AIP2 (E3 ubiquitin-protein ligase AIP2) in Arabidopsis thaliana [Q8RXD3]

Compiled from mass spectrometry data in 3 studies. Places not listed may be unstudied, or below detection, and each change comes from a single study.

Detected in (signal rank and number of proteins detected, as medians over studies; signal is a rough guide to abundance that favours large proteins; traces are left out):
• whole plant  no. 4600 of 10000 (1 study)

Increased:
• Arabidopsis thaliana plants | nitrogen starvation vs control with nitrogen, in atg5 knockout | quantified only in atg5 N starvation (n=4)
• Arabidopsis thaliana plants | nitrogen starvation vs control with nitrogen, in atg7 knockout | quantified only in atg7 N starvation (n=4)
• Arabidopsis thaliana plants | nitrogen starvation vs control with nitrogen, in atg8 nine-gene mutant | quantified only in atg8 N starvation (n=4)

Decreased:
• Arabidopsis thaliana Col-0 plants | carbon starvation vs control with carbon | 2.2x (n=4)

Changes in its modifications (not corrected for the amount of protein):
• K205 ubiquitination (K-ε-GG) (Q8RXD3): 10-day-old Arabidopsis thaliana seedlings | dexamethasone (10 µM, 6 h, VND7 induction) vs mock, in VND7-VP16-GR line | quantified only in VND7 DEX (n=4)